# RuvB-like helicase (RUVBL2) in Canis lupus [A0A8C0Q285]

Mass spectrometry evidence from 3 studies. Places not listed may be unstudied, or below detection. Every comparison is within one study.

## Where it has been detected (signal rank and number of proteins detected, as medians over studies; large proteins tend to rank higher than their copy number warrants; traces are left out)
mammary tumor [#320 of 2000 (1 study)]
endothelial colony-forming cells [#1400 of 7200 (1 study)]

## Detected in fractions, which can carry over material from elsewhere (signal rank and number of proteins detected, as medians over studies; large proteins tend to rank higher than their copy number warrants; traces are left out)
dog uterine stromal cells, extracellular vesicles [#260 of 2200 (1 study)]